Glycine max TOG domain-containing protein (LOC100811808) [I1JRU2]

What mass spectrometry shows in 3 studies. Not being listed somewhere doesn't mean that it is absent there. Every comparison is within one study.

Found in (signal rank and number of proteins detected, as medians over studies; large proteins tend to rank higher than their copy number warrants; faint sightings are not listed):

alternative protein food  rank 1300 of 4300 (1 study)
root  rank 2100 of 5500 (1 study)
seed  rank 1700 of 3500 (1 study)